== anon-WO0118547.367 (3-oxoacyl-[acyl-carrier-protein] synthase) in Drosophila melanogaster ==

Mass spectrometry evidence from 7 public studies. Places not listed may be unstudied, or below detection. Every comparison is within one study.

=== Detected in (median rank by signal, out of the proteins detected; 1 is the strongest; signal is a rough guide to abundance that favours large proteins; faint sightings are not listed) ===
* head — #1500 of 5100 (2 studies, 1400 to 1600)
* prepupa — #2600 of 6900 (1 study)
* flight muscle — #1500 of 2200 (1 study)
* larva — #2300 of 5100 (2 studies, 1900 to 2700)
* testis — #2700 of 5700 (1 study)

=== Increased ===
* fat body of third instar Drosophila melanogaster larvae; POLγ exonuclease-deficient mtDNA mutator vs tamas wild-type control: 1.6× (n=4)
* dissected guts of adult male Drosophila melanogaster; P. entomophila infection (6 h) vs uninfected: 2.4× (n=5)
* dissected guts of adult male Drosophila melanogaster; P. entomophila infection (16 h) vs uninfected: 3.8× (n=5)